tpi1, Triosephosphate isomerase, Xenopus tropicalis

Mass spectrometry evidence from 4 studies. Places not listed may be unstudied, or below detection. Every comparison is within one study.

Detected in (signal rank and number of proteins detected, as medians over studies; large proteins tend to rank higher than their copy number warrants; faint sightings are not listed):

* embryo	#31 of 1900 (1 study)
* toe tip	#49 of 2300 (1 study)
* back skin	#86 of 2100 (1 study)
* toe tip with claw	#120 of 2100 (1 study)
* stratum corneum	#130 of 290 (1 study)

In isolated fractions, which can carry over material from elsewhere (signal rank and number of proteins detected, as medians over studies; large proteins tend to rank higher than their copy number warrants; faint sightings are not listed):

* skin, stratum corneum	#210 of 1200 (1 study)

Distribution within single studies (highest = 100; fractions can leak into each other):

* toe tip 100, back skin 62, toe tip with claw 43